**Macaca fascicularis LETM1, Mitochondrial proton/calcium exchanger protein**

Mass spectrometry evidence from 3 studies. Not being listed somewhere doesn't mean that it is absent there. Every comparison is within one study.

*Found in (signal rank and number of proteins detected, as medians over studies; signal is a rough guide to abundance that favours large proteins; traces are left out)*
- cerebral cortex	no. 490 of 5300 (1 study)
- spinal cord	no. 700 of 5200 (1 study)
- sperm	no. 390 of 1500 (1 study)

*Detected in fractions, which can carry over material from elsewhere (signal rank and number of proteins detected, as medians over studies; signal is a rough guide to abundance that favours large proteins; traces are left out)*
- cerebral cortex, synaptosomes	no. 650 of 7900 (1 study)